**CgPICR_014506 – D-3-phosphoglycerate dehydrogenase, Cricetulus griseus**

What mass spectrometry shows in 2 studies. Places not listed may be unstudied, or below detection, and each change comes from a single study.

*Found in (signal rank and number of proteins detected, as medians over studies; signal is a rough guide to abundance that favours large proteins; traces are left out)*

CHO cells [#38 of 1100 (1 study)]
V79 cells [#140 of 2200 (1 study)]

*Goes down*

CHO DP-12 cells in fed-batch suspension culture, day 6; concentrated feed (hyperosmolality) vs control medium addition, day 6: 1.6x (n=4)
CHO DP-12 cells in fed-batch suspension culture, day 8; concentrated feed (hyperosmolality) vs control medium addition, day 8: 1.9x (n=4)